PP_5044 GTP-binding protein TypA/BipA in Pseudomonas putida

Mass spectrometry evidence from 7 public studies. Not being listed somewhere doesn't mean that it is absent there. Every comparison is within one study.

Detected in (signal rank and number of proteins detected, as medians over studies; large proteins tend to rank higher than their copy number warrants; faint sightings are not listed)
- cultured cells | no. 150 of 1800 (7 studies, 57 to 190)

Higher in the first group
- acetate-evolved clone vs parental strain, both grown in 100 mM acetate, in genome-reduced Pseudomonas putida KT2440 SEM1.4 cells grown on acetate minimal medium: 1.6× (n=4)

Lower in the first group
- gacA deletion vs parent strain, in engineered Pseudomonas putida KT2440 strain 2162 cells: 1.5× (n=4)
- acetate vs glucose as carbon source, in Pseudomonas putida KT2440 wild-type strain cultures: 1.9× (n=3)